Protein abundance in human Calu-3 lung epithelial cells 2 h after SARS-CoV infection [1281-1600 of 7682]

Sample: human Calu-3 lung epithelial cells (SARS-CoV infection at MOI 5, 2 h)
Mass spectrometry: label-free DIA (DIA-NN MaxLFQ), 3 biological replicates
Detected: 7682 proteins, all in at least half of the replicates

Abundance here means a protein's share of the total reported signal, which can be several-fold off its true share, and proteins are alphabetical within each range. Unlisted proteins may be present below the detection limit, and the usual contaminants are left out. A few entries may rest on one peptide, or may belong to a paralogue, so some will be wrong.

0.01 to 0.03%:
ABCD3 (ATP-binding cassette sub-family D member 3); ACAA1 (3-ketoacyl-CoA thiolase, peroxisomal); ACBD3 (Golgi resident protein GCP60); ACOT9 (Acyl-coenzyme A thioesterase 9, mitochondrial); ACSL4 (Long-chain-fatty-acid--CoA ligase 4); ACTR1A (Alpha-centractin); ADCY7 (Adenylate cyclase type 7); AFDN (Afadin); AFG3L2 (Mitochondrial inner membrane m-AAA protease component AFG3L2); AGPS (Alkyldihydroxyacetonephosphate synthase, peroxisomal); ALDH1L2 (Mitochondrial 10-formyltetrahydrofolate dehydrogenase); ALG1 (Chitobiosyldiphosphodolichol beta-mannosyltransferase); AP1M2 (AP-1 complex subunit mu-2); ARFIP1 (Arfaptin-1); ATL3 (Atlastin-3); ATOX1 (Copper transport protein ATOX1); ATP6V1A (V-type proton ATPase catalytic subunit A); ATP6V1E1 (V-type proton ATPase subunit E 1); B2M (Beta-2-microglobulin); BDH1 (D-beta-hydroxybutyrate dehydrogenase, mitochondrial); BLVRA (Biliverdin reductase A); BPNT1 (3'(2'),5'-bisphosphate nucleotidase 1); C1orf232 (Uncharacterized protein C1orf232); C8orf82 (UPF0598 protein C8orf82); CA2 (Carbonic anhydrase 2); CAB39 (Calcium-binding protein 39); CALB2 (Calretinin).
CAPS (Calcyphosin); CARMIL1 (F-actin-uncapping protein LRRC16A); CBX5 (Chromobox protein homolog 5); CCNK (Cyclin-K); CD46 (Membrane cofactor protein); CEPT1 (Choline/ethanolaminephosphotransferase 1); CHCHD3 (MICOS complex subunit MIC19); CHORDC1 (Cysteine and histidine-rich domain-containing protein 1); CLIC4 (Chloride intracellular channel protein 4); COASY (Bifunctional coenzyme A synthase); CPD (Carboxypeptidase D); CPT1A (Carnitine O-palmitoyltransferase 1, liver isoform); CPVL (Probable serine carboxypeptidase CPVL); CSDE1 (Cold shock domain-containing protein E1); CSTF2 (Cleavage stimulation factor subunit 2); CTH (Cystathionine gamma-lyase); CTSL (Procathepsin L); CYB5A (Cytochrome b5); CYBA (Cytochrome b-245 light chain); CYFIP1 (Cytoplasmic FMR1-interacting protein 1); DCTN2 (Dynactin subunit 2); DCUN1D1 (DCN1-like protein 1); DFFA (DNA fragmentation factor subunit alpha); DHX36 (ATP-dependent DNA/RNA helicase DHX36); DNAJC7 (DnaJ homolog subfamily C member 7); DNM1L (Dynamin-1-like protein); DPY30 (Protein dpy-30 homolog).
DUT (Deoxyuridine 5'-triphosphate nucleotidohydrolase, mitochondrial); DYNC1LI2 (Cytoplasmic dynein 1 light intermediate chain 2); EDF1 (Endothelial differentiation-related factor 1); EFHD2 (EF-hand domain-containing protein D2); EIF3J (Eukaryotic translation initiation factor 3 subunit J); EIF3M (Eukaryotic translation initiation factor 3 subunit M); EPHX1 (Epoxide hydrolase 1); EPS8 (Epidermal growth factor receptor kinase substrate 8); ERAP1 (Endoplasmic reticulum aminopeptidase 1); ERAP2 (Endoplasmic reticulum aminopeptidase 2); ERLIN1 (Erlin-1); FAM162A (Protein FAM162A); FLOT1 (Flotillin-1); GALNT7 (N-acetylgalactosaminyltransferase 7); GCA (Grancalcin); GCSH (Glycine cleavage system H protein, mitochondrial); GET3 (ATPase GET3); GET4 (Golgi to ER traffic protein 4 homolog); GLG1 (Golgi apparatus protein 1); GLRX5 (Glutaredoxin-related protein 5, mitochondrial); GNB1 (Guanine nucleotide-binding protein G(I)/G(S)/G(T) subunit beta-1); GNS (N-acetylglucosamine-6-sulfatase); GSDMD (Gasdermin-D); GSPT2 (Eukaryotic peptide chain release factor GTP-binding subunit ERF3B); GTF2I (General transcription factor II-I); GTPBP4 (GTP-binding protein 4); GULP1 (PTB domain-containing engulfment adapter protein 1).
HCFC1 (Host cell factor 1); HDAC2 (Histone deacetylase 2); HDHD5 (Haloacid dehalogenase-like hydrolase domain-containing 5); HIP1R (Huntingtin-interacting protein 1-related protein); HK1 (Hexokinase-1); HLA-DRB1 (HLA class II histocompatibility antigen, DRB1 beta chain); HMCN1 (Hemicentin-1); HMGA2 (High mobility group protein HMGI-C); HSDL2 (Hydroxysteroid dehydrogenase-like protein 2); IGFBP3 (Insulin-like growth factor-binding protein 3); IST1 (IST1 homolog); ITGA2 (Integrin alpha-2); ITPR3 (Inositol 1,4,5-trisphosphate-gated calcium channel ITPR3); KIF5B (Kinesin-1 heavy chain); KTN1 (Kinectin); KYAT3 (Kynurenine--oxoglutarate transaminase 3); LEMD2 (LEM domain-containing protein 2); LRRC47 (Leucine-rich repeat-containing protein 47); LSM1 (U6 snRNA-associated Sm-like protein LSm1); LSM4 (U6 snRNA-associated Sm-like protein LSm4); LUC7L3 (Luc7-like protein 3); LYPLAL1 (Lysophospholipase-like protein 1); MCM6 (DNA replication licensing factor MCM6); ME1 (NADP-dependent malic enzyme); MRPL15 (Large ribosomal subunit protein uL15m); MRPL19 (Large ribosomal subunit protein bL19m); MRPL21 (Large ribosomal subunit protein bL21m).
MRPL40 (Large ribosomal subunit protein mL40); MRPL9 (Large ribosomal subunit protein bL9m); MRRF (Ribosome-recycling factor, mitochondrial); MSH2 (DNA mismatch repair protein Msh2); MT-ATP6 (ATP synthase F(0) complex subunit a); MVB12A (Multivesicular body subunit 12A); MYCBP (c-Myc-binding protein); NCK1 (SH2/SH3 adapter protein NCK1); NDUFS2 (NADH dehydrogenase [ubiquinone] iron-sulfur protein 2, mitochondrial); NDUFS4 (NADH dehydrogenase [ubiquinone] iron-sulfur protein 4, mitochondrial); NDUFS8 (NADH dehydrogenase [ubiquinone] iron-sulfur protein 8, mitochondrial); NDUFV1 (NADH dehydrogenase [ubiquinone] flavoprotein 1, mitochondrial); NEU1 (Sialidase-1); NHP2 (H/ACA ribonucleoprotein complex subunit 2); NLN (Neurolysin, mitochondrial); NME3 (Nucleoside diphosphate kinase 3); NNT (NAD(P) transhydrogenase, mitochondrial); NUP93 (Nuclear pore complex protein Nup93); OCIAD1 (OCIA domain-containing protein 1); OGDH (2-oxoglutarate dehydrogenase complex component E1); P4HA2 (Prolyl 4-hydroxylase subunit alpha-2); PABPC4 (Polyadenylate-binding protein 4); PAK1 (Serine/threonine-protein kinase PAK 1); PCK2 (Phosphoenolpyruvate carboxykinase [GTP], mitochondrial); PCMT1 (Protein-L-isoaspartate(D-aspartate) O-methyltransferase); PCNP (PEST proteolytic signal-containing nuclear protein); PCYOX1 (Prenylcysteine oxidase 1).
PDLIM5 (PDZ and LIM domain protein 5); PDZK1IP1 (PDZK1-interacting protein 1); PES1 (Pescadillo homolog); PFDN1 (Prefoldin subunit 1); PFKFB3 (6-phosphofructo-2-kinase/fructose-2,6-bisphosphatase 3); PGM2 (Phosphopentomutase); PIGR (Polymeric immunoglobulin receptor); PIN4 (Peptidyl-prolyl cis-trans isomerase NIMA-interacting 4); PIP4K2C (Phosphatidylinositol 5-phosphate 4-kinase type-2 gamma); PLD3 (5'-3' exonuclease PLD3); PLOD2 (Procollagen-lysine,2-oxoglutarate 5-dioxygenase 2); PLOD3 (Multifunctional procollagen lysine hydroxylase and glycosyltransferase LH3); POLR2E (DNA-directed RNA polymerases I, II, and III subunit RPABC1); PPCS (Phosphopantothenate--cysteine ligase); PPID (Peptidyl-prolyl cis-trans isomerase D); PPME1 (Protein phosphatase methylesterase 1); PPP1CA (Serine/threonine-protein phosphatase PP1-alpha catalytic subunit); PPP1R12A (Protein phosphatase 1 regulatory subunit 12A); PRPF6 (Pre-mRNA-processing factor 6); PRXL2A (Peroxiredoxin-like 2A); PSMF1 (Proteasome inhibitor PI31 subunit); PSPC1 (Paraspeckle component 1); PSPH (Phosphoserine phosphatase); PTPA (Serine/threonine-protein phosphatase 2A activator); PTPN1 (Tyrosine-protein phosphatase non-receptor type 1); RAB18 (Ras-related protein Rab-18); RAB1A (Ras-related protein Rab-1A).
RAB35 (Ras-related protein Rab-35); RAD23A (UV excision repair protein RAD23 homolog A); RAP1B (Ras-related protein Rap-1b); RBM12 (RNA-binding protein 12); RBX1 (E3 ubiquitin-protein ligase RBX1); RCN2 (Reticulocalbin-2); REXO2 (Oligoribonuclease, mitochondrial); RP2 (Protein XRP2); RRS1 (Ribosome biogenesis regulatory protein homolog); RSU1 (Ras suppressor protein 1); RTRAF (RNA transcription, translation and transport factor protein); SDF2L1 (Stromal cell-derived factor 2-like protein 1); SDF4 (45 kDa calcium-binding protein); SEC22B (Vesicle-trafficking protein SEC22b); SEC23A (Protein transport protein Sec23A); SEC61B (Protein transport protein Sec61 subunit beta); SEC62 (Translocation protein SEC62); SEPHS1 (Selenide, water dikinase 1); SEPTIN10 (Septin-10); SF3A2 (Splicing factor 3A subunit 2); SF3A3 (Splicing factor 3A subunit 3); SF3B4 (Splicing factor 3B subunit 4); SGPL1 (Sphingosine-1-phosphate lyase 1); SH3KBP1 (SH3 domain-containing kinase-binding protein 1); SLC25A10 (Mitochondrial dicarboxylate carrier); SMARCB1 (SWI/SNF-related matrix-associated actin-dependent regulator of chromatin subfamily B member 1); SNRNP200 (U5 small nuclear ribonucleoprotein 200 kDa helicase).
SNRNP40 (U5 small nuclear ribonucleoprotein 40 kDa protein); SNX2 (Sorting nexin-2); SON (Protein SON); SPTLC1 (Serine palmitoyltransferase 1); SRM (Spermidine synthase); SRP14 (Signal recognition particle 14 kDa protein); SRP68 (Signal recognition particle subunit SRP68); SRPRB (Signal recognition particle receptor subunit beta); SRRT (Serrate RNA effector molecule homolog); SRSF11 (Serine/arginine-rich splicing factor 11); STK39 (STE20/SPS1-related proline-alanine-rich protein kinase); STRAP (Serine-threonine kinase receptor-associated protein); SUCLA2 (Succinate--CoA ligase [ADP-forming] subunit beta, mitochondrial); SUGT1 (Protein SGT1 homolog); TAF15 (TATA-binding protein-associated factor 2N); TCEA1 (Transcription elongation factor A protein 1); THUMPD1 (THUMP domain-containing protein 1); TIPRL (TIP41-like protein); TJP2 (Tight junction protein 2); TOLLIP (Toll-interacting protein); TOMM70 (Mitochondrial import receptor subunit TOM70); TOP2B (DNA topoisomerase 2-beta); TPD52 (Tumor protein D52); TRMT112 (Multifunctional methyltransferase subunit TRM112-like protein); TSG101 (Tumor susceptibility gene 101 protein); TSPAN8 (Tetraspanin-8); U2SURP (U2 snRNP-associated SURP motif-containing protein).
UBE2D2 (Ubiquitin-conjugating enzyme E2 D2); UBLCP1 (Ubiquitin-like domain-containing CTD phosphatase 1); UBTF (Nucleolar transcription factor 1); UFC1 (Ubiquitin-fold modifier-conjugating enzyme 1); UFD1 (Ubiquitin recognition factor in ER-associated degradation protein 1); UMPS (Uridine 5'-monophosphate synthase); UQCRH (Cytochrome b-c1 complex subunit 6, mitochondrial); UQCRQ (Cytochrome b-c1 complex subunit 8); USP10 (Ubiquitin carboxyl-terminal hydrolase 10); USP9X (Ubiquitin carboxyl-terminal hydrolase 9X); VBP1 (Prefoldin subunit 3); VIRMA (Protein virilizer homolog); VMA21 (Vacuolar ATPase assembly integral membrane protein VMA21); XPOT (Exportin-T); YARS2 (Tyrosine--tRNA ligase, mitochondrial); YKT6 (Synaptobrevin homolog YKT6); YY1 (Transcriptional repressor protein YY1); ZC3H15 (Zinc finger CCCH domain-containing protein 15).

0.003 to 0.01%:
ABHD14B (Putative protein-lysine deacylase ABHD14B); ACO1 (Cytoplasmic aconitate hydratase); ALDH6A1 (Methylmalonate-semialdehyde/malonate-semialdehyde dehydrogenase [acylating], mitochondrial); ATP5PF (ATP synthase peripheral stalk subunit F6, mitochondrial); BCAT2 (Branched-chain-amino-acid aminotransferase, mitochondrial); BRIX1 (Ribosome biogenesis protein BRX1 homolog); CARHSP1 (Calcium-regulated heat-stable protein 1); CCDC47 (PAT complex subunit CCDC47); CCN2 (CCN family member 2); CDC5L (Cell division cycle 5-like protein); CFB (Complement factor B); CISD2 (CDGSH iron-sulfur domain-containing protein 2); CLMN (Calmin); CLPTM1 (Putative lipid scramblase CLPTM1); CMTM4 (CKLF-like MARVEL transmembrane domain-containing protein 4); CNIH4 (Protein cornichon homolog 4); CPSF7 (Cleavage and polyadenylation specificity factor subunit 7); CRIP2 (Cysteine-rich protein 2); CSK (Tyrosine-protein kinase CSK); DDX18 (ATP-dependent RNA helicase DDX18); DDX27 (Probable ATP-dependent RNA helicase DDX27); DECR2 (Peroxisomal 2,4-dienoyl-CoA reductase [(3E)-enoyl-CoA-producing]); DNAJC9 (DnaJ homolog subfamily C member 9); DPM1 (Dolichol-phosphate mannosyltransferase subunit 1); DUSP3 (Dual specificity protein phosphatase 3); DYNC1LI1 (Cytoplasmic dynein 1 light intermediate chain 1); DYNLL1 (Dynein light chain 1, cytoplasmic).
EBNA1BP2 (Probable rRNA-processing protein EBP2); EHHADH (Peroxisomal bifunctional enzyme); EIF2AK2 (Interferon-induced, double-stranded RNA-activated protein kinase); ERG28 (Ergosterol biosynthetic protein 28 homolog); FAHD1 (Oxaloacetate tautomerase FAHD1, mitochondrial); GBA1 (Lysosomal acid glucosylceramidase); GIPC1 (PDZ domain-containing protein GIPC1); GMDS (GDP-mannose 4,6 dehydratase); GMPPB (Mannose-1-phosphate guanylyltransferase catalytic subunit beta); GOLPH3L (Golgi phosphoprotein 3-like); HDAC1 (Histone deacetylase 1); HLA-C (HLA class I histocompatibility antigen, C alpha chain); IDH3B (Isocitrate dehydrogenase [NAD] subunit beta, mitochondrial); IDH3G (Isocitrate dehydrogenase [NAD] subunit gamma, mitochondrial); IGF2R (Cation-independent mannose-6-phosphate receptor); ISOC2 (Isochorismatase domain-containing protein 2); ITGA6 (Integrin alpha-6); ITGAV (Integrin alpha-V); KIF13B (Kinesin-like protein KIF13B); KPNA6 (Importin subunit alpha-7); LANCL1 (Glutathione S-transferase LANCL1); LNPEP (Leucyl-cystinyl aminopeptidase); MPST (3-mercaptopyruvate sulfurtransferase); MRPL41 (Large ribosomal subunit protein mL41); MRPL47 (Large ribosomal subunit protein uL29m); MRPL58 (Large ribosomal subunit protein mL62); MRPS7 (Small ribosomal subunit protein uS7m).
NAE1 (NEDD8-activating enzyme E1 regulatory subunit); NOP2 (28S rRNA (cytosine(4447)-C(5))-methyltransferase); NUDCD1 (NudC domain-containing protein 1); OPA1 (Dynamin-like GTPase OPA1, mitochondrial); OSTC (Oligosaccharyltransferase complex subunit OSTC); P4HA1 (Prolyl 4-hydroxylase subunit alpha-1); PAK4 (Serine/threonine-protein kinase PAK 4); PICALM (Phosphatidylinositol-binding clathrin assembly protein); PIR (Pirin); PITRM1 (Presequence protease, mitochondrial); PML (Protein PML); PYCR3 (Pyrroline-5-carboxylate reductase 3); RAB5B (Ras-related protein Rab-5B); SCAMP2 (Secretory carrier-associated membrane protein 2); SCAMP3 (Secretory carrier-associated membrane protein 3); SEC13 (Protein SEC13 homolog); SERPINB8 (Serpin B8); SPAG9 (C-Jun-amino-terminal kinase-interacting protein 4); SRP54 (Signal recognition particle subunit SRP54); STARD3 (StAR-related lipid transfer protein 3); STK26 (Serine/threonine-protein kinase 26); STRBP (Spermatid perinuclear RNA-binding protein); TMEM106B (Transmembrane protein 106B); TRMT10C (tRNA methyltransferase 10 homolog C); TTC1 (Tetratricopeptide repeat protein 1); TWF1 (Twinfilin-1); UBA5 (Ubiquitin-like modifier-activating enzyme 5).
UBQLN2 (Ubiquilin-2); VPS4A (Vacuolar protein sorting-associated protein 4A); WDR36 (WD repeat-containing protein 36); XPO5 (Exportin-5); YIF1A (Protein YIF1A).